**Homo sapiens EFR3B, Protein EFR3 homolog B**

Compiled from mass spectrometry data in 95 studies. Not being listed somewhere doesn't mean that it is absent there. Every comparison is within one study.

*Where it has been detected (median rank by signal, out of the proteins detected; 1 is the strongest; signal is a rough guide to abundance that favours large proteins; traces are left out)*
* COR-L24 cells | no. 1000 of 8500 (1 study)
* prefrontal cortex | no. 1100 of 8500 (1 study)
* substantia nigra | no. 1400 of 5000 (2 studies, 460 to 2300)
* temporal cortex | no. 1400 of 4800 (2 studies, 1100 to 1800)
* premotor cortex | no. 1300 of 3700 (1 study)
* iPSC-derived cortical neurons | no. 1500 of 4600 (1 study)
* hippocampal graft (Homo sapiens with Mus musculus) | no. 2000 of 7600 (1 study)
* entorhinal cortex | no. 1700 of 4800 (1 study)
* white matter | no. 2100 of 6900 (1 study)
* cerebral cortex | no. 2100 of 5500 (5 studies, 1700 to 3100)
* iPSC-derived retinal pigment epithelium | no. 2600 of 7600 (1 study)
* hippocampus | no. 2100 of 4200 (3 studies, 1600 to 2500)
* perirhinal cortex | no. 2200 of 4900 (1 study)
* Purkinje cells | no. 1900 of 3400 (1 study)
* retinal pigment epithelium | no. 2700 of 7100 (1 study)
* induced neurons | no. 2900 of 7600 (3 studies, 2500 to 3400)
* cerebellum | no. 2100 of 3700 (5 studies, 1300 to 2200)
* parietal cortex | no. 2000 of 3700 (1 study)
* occipital cortex | no. 2100 of 3800 (1 study)
* CA1 region of hippocampus | no. 2500 of 5300 (1 study)
* cortical organoids | no. 2700 of 6100 (1 study)
* OV231 cells | no. 3100 of 7200 (1 study)
* thoracic aorta | no. 3100 of 6800 (1 study)
* iPSC-derived neurons | no. 3400 of 7500 (4 studies, 2800 to 5300)
* brain | no. 2700 of 4900 (4 studies, 1900 to 3800)
* temporal lobe | no. 2400 of 3800 (1 study)
* brainstem | no. 2800 of 4000 (1 study)
* iPSC-derived neural cells | no. 4100 of 8300 (1 study)
* heart left ventricle | no. 3700 of 6800 (2 studies, 2700 to 4800)
* frontal cortex | no. 3400 of 5500 (2 studies, 2800 to 4100)
* OV81.2 cells | no. 4200 of 7200 (1 study)
* iPSC-derived dopaminergic neurons | no. 4700 of 8800 (1 study)
* cerebral organoids | no. 4400 of 7500 (3 studies, 3100 to 5000)
* T-REx-293 cells | no. 5000 of 8900 (1 study)
* Flp-In T-REx 293 cells | no. 4900 of 8300 (1 study)
* iPSC-derived midbrain dopaminergic neurons | no. 4400 of 6800 (2 studies, 4300 to 4500)
* HEK293 cells | no. 4800 of 7900 (4 studies, 4100 to 6200)
* iPSC-derived neuronal cells | no. 4800 of 7600 (1 study)
* medulloblastoma | no. 4900 of 8200 (1 study)
* D283 Med cells | no. 5300 of 9600 (1 study)
* medulloblastoma tumor | no. 5000 of 8300 (1 study)
* induced pluripotent stem cells | no. 5100 of 8000 (2 studies, 4700 to 5600)
* MEL202 R625G-DEG cells | no. 5200 of 7900 (1 study)
* SK-MEL-28 cells | no. 6000 of 11000 (1 study)
* valve interstitial cells | no. 5100 of 7600 (1 study)
* Merkel cell carcinoma xenograft tumor (Homo sapiens with Mus musculus) | no. 6100 of 11000 (1 study)
* NCI-H660 cells | no. 5800 of 9500 (1 study)
* KYSE-270 cells | no. 5600 of 8300 (1 study)
* Huh7 cells | no. 6500 of 11000 (1 study)
* lentoid bodies | no. 5900 of 8700 (1 study)
* iPSC-derived cardiomyocytes | no. 6600 of 11000 (1 study)
* 1321N1 cells | no. 7400 of 11000 (1 study)

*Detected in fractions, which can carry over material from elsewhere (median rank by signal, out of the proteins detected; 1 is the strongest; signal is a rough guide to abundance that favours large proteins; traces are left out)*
* retinal pigment epithelium, mitochondria-enriched fraction | no. 200 of 4100 (1 study)
* LAPC-4 cells, extracellular vesicles | no. 820 of 5600 (1 study)
* cerebral cortex, synaptoneurosomes | no. 960 of 5400 (1 study)
* angular gyrus, sarkosyl-insoluble fraction | no. 1500 of 7500 (1 study)
* NB-EBC1 cells, plasma membrane | no. 1200 of 5000 (1 study)
* A549 cells, early endosomes (Homo sapiens with Influenza A virus) | no. 2100 of 7400 (1 study)

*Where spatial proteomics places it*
* plasma membrane | Flp-In 293 cells, iNeurons

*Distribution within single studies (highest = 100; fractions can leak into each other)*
* SK-BR-3 cells 100, HCC1569 cells 82, BT-549 cells 71, MCF7 cells 62, down to HCC1937 cells 35
* P30-OHKUBO cells 100, LC4-1 cells 92, TMD5 cells 79, MHH-CALL-2 cells 74, down to NALM-6 cells 14
* COR-L24 cells 100, KYSE-270 cells 5, TT cells 3, SU.86.86 cells 1

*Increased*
* cortical organoids (IDMA medium) vs undifferentiated iPSCs, in 10-week cortical organoids differentiated from human induced pluripotent stem cells vs human induced pluripotent stem cells (UCLiOO017-A-1 line): quantified only in IDMA organoid (n=3)
* cortical organoids (BrainPhys medium) vs undifferentiated iPSCs, in 10-week cortical organoids differentiated from human induced pluripotent stem cells vs human induced pluripotent stem cells (UCLiOO017-A-1 line): quantified only in BrainPhys organoid (n=3)
* 14 days of differentiation (PBS) vs undifferentiated, in human neural stem cells differentiated in culture for 14 days vs human neural stem cells in culture: 1.8-fold (n=3)
* embryoid bodies vs iPSCs, in embryoid bodies differentiated from human hi12 iPSCs vs human hi12 induced pluripotent stem cells: 3.4-fold (n=3)
* TSPAN2 overexpression vs CD63 overexpression, in extracellular vesicles from human HEK-293T cells: 2.5-fold (n=3)
* Ngn2-induced neurons (18 days) vs hiPSCs, in human hiPSC-derived Ngn2-induced neurons vs human hiPSCs: 6.9-fold (n=2)
* day 2 vs day 0 of neuronal differentiation, in H9 human embryonic stem cells differentiating into induced neurons by NGN2 induction: 2.3-fold (n=2)
* day 4 vs day 0 of neuronal differentiation, in H9 human embryonic stem cells differentiating into induced neurons by NGN2 induction: 3-fold (n=2)
* day 6 vs day 0 of neuronal differentiation, in H9 human embryonic stem cells differentiating into induced neurons by NGN2 induction: 4.1-fold (n=2)
* day 8 vs day 0 of neuronal differentiation, in H9 human embryonic stem cells differentiating into induced neurons by NGN2 induction: 4.7-fold (n=2); this study has 2 more such comparisons
* day 7 of neuronal induction vs undifferentiated iPSCs, in human iPSC-derived cells carrying doxycycline-inducible NGN2, cultured feeder-free: 7.9-fold (n=3)
* day 14 of neuronal induction vs undifferentiated iPSCs, in human iPSC-derived cells carrying doxycycline-inducible NGN2, cultured feeder-free: 7.6-fold (n=3)
* day 7 of neuronal differentiation vs undifferentiated iPSCs, in human KOLF2.1J iPSCs differentiated into neurons in culture: 2.1-fold (n=5)
* day 10 of neuronal differentiation vs undifferentiated iPSCs, in human KOLF2.1J iPSCs differentiated into neurons in culture: 2-fold (n=5)
* day 14 of neuronal differentiation vs undifferentiated iPSCs, in human KOLF2.1J iPSCs differentiated into neurons in culture: 1.5-fold (n=5)
* day 21 of neuronal differentiation vs undifferentiated iPSCs, in human KOLF2.1J iPSCs differentiated into neurons in culture: 1.9-fold (n=5)
* day 28 of neuronal differentiation vs undifferentiated iPSCs, in human KOLF2.1J iPSCs differentiated into neurons in culture: 1.9-fold (n=5)
* day 15 of differentiation vs day 0, wild type, in human LUHMES cells differentiated towards neurons in culture: quantified only in WT day 15 (n=3)
* large cell neuroendocrine carcinoma vs adenocarcinoma, in early-stage non-small cell lung cancer tumours: 1.9-fold (n=10)
* day 3 vs day 0 of neuronal induction, 2D culture, in human ReNcell neural stem cells differentiated into neurons: 1.7-fold (n=2)
* day 8 vs day 0 of neuronal induction, 2D culture, in human ReNcell neural stem cells differentiated into neurons: 2.1-fold (n=2)
* day 18 vs day 0 of neuronal induction, 2D culture, in human ReNcell neural stem cells differentiated into neurons: 2.4-fold (n=2)
* day 8 vs day 0 of neuronal induction, 3D culture, in human ReNcell neural stem cells differentiated into neurons: 1.9-fold (n=2)
* day 18 vs day 0 of neuronal induction, 3D culture, in human ReNcell neural stem cells differentiated into neurons: 1.8-fold (n=2)
* temozolomide for 3 days vs untreated, in human U251 glioblastoma cells under continuous temozolomide treatment: 1.6-fold (n=5)

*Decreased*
* IFN-beta deltaS13 10x vs mock, in human A549 lung epithelial cells carrying an ISG15-promoter Renilla reporter (AIR cells): 1.7-fold (n=3)
* prototypic OROV BeAn infection vs mock, in brain organoids derived from human induced pluripotent stem cells: 1.8-fold (n=3)
* TSPAN3 overexpression vs CD63 overexpression, in extracellular vesicles from human HEK-293T cells: 1.7-fold (n=3)
* TNFα and IL-1β stimulation (14 days) vs unstimulated, in small extracellular vesicles from the supernatant of human iPSC-derived astrocytes: 2.3-fold (n=5)
* CL1-5 cell line vs CL1-0 cell line, in membrane proteins from human lung adenocarcinoma cell lines: 2-fold (n=3)
* 12 h after enzymatic dissociation vs undissociated monolayer, in human induced pluripotent stem cell-derived retinal pigment epithelium monolayers: 1.4-fold (n=3)
* 48 h after enzymatic dissociation vs undissociated monolayer, in human induced pluripotent stem cell-derived retinal pigment epithelium monolayers: 1.7-fold (n=3)
* semantic dementia vs non-demented controls, in laser-microdissected grey matter of temporal cortex from human post-mortem brain: 1.6-fold (n=22)

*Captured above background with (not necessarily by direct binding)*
* wild-type KRAS PhastID pull-down vs no-bait control, in PhastID proximity-labeling streptavidin pull-downs from human A549 cells: quantified only in KRAS WT bait (n=3)
* KRAS G12C PhastID pull-down vs no-bait control, in PhastID proximity-labeling streptavidin pull-downs from human A549 cells: quantified only in KRAS G12C bait (n=3)
* CD9-TurboID vs cytosolic TurboID, 30 min biotin, in streptavidin pull-downs of biotinylated proteins from CD9-knockout human A549 lung epithelial cells: quantified only in CD9 uninfected 30 min (n=3)
* CD9-TurboID vs cytosolic TurboID, 60 min biotin, in streptavidin pull-downs of biotinylated proteins from CD9-knockout human A549 lung epithelial cells: quantified only in CD9 uninfected 60 min (n=3)
* CD9-TurboID vs cytosolic TurboID, 240 min biotin, in streptavidin pull-downs of biotinylated proteins from CD9-knockout human A549 lung epithelial cells: quantified only in CD9 uninfected 240 min (n=3)
* IQGAP3 promoter region 1 DNA pull-down vs control pull-down, in biotinylated DNA pull-downs from nuclear extracts of human glioblastoma stem cells: quantified only in promoter region 1 (n=2)
* IQGAP3 promoter region 2 DNA pull-down vs control pull-down, in biotinylated DNA pull-downs from nuclear extracts of human glioblastoma stem cells: quantified only in promoter region 2 (n=2)
* Kir2.1 wild-type BioID vs transmembrane control BioID, in BirA*-FLAG bait BioID streptavidin pull-downs from human Flp-In T-REx 293 cells: 5.8-fold (n=3)
* EPHB6-BirA*-FLAG pull-down vs YFP-BirA*-FLAG control, in streptavidin pull-downs from human Flp-In T-REx HEK293 cells expressing BirA* fusion proteins, treated with tetracycline and biotin: quantified only in EPHB6 bait (n=3)
* LYN-miniTurbo pull-down vs GFP-miniTurbo, both DMSO, in streptavidin pull-downs of miniTurbo proximity labelling in human Flp-In T-REx 293 cells: 8.5-fold (n=3)
* with hydroxylamine vs without hydroxylamine, in acyl-biotin exchange pull-downs from human HEK293T cells: quantified only in with hydroxylamine (n=2)
* EPHA2-BirA*-FLAG BioID vs YFP-BirA*-FLAG control, in streptavidin pull-downs from human HEK293 T-REx cells expressing BirA*-FLAG fusions, induced with tetracycline and treated with biotin: quantified only in EPHA2 BioID (n=3)
* BirA-alpha-catenin pull-down vs BirA empty vector, in streptavidin pull-downs from human HLF hepatocellular carcinoma cells expressing doxycycline-induced BirA-tagged proteins: quantified only in BirA-CTNNA1 (n=3)

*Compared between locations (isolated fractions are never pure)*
* density fraction 4 (endo-lysosomal-enriched EVs) vs fraction 1 (plasma membrane-enriched EVs), in extracellular vesicles isolated by density gradient from postmortem brain tissue of individuals with Alzheimer's disease: 3.9-fold higher (n=8)
* density fraction 8 vs fraction 1, in extracellular vesicles isolated by density gradient from postmortem brain tissue of individuals with Alzheimer's disease: 3-fold higher (n=5)
* nucleus vs cytosol, in human neural stem cells: 1.7-fold higher (n=4)

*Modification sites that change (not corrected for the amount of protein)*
* S214 phosphorylation (Q9Y2G0): 10% serum (10 min) vs untreated, in human ML-1 cells: 110-fold higher (n=4)
* S216 phosphorylation (Q9Y2G0): 10% serum (10 min) vs untreated, in human ML-1 cells: 30-fold higher (n=4)
* S689 phosphorylation (Q9Y2G0): 10% serum (10 min) vs untreated, in human ML-1 cells: 1.5-fold lower (n=4)